## Plasmodium falciparum PF3D7_0629400, Polyadenylate-binding protein 3, putative

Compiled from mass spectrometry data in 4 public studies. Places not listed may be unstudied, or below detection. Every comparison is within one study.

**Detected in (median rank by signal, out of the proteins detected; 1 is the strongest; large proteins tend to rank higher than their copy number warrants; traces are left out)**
- gametocytes [rank 1100 of 4300 (1 study)]
- asexual blood stage (Plasmodium falciparum with Homo sapiens) [rank 1300 of 5900 (1 study)]
- cultured cells [rank 1100 of 3800 (2 studies, 900 to 1300)]
- stage V gametocytes [rank 1300 of 2300 (1 study)]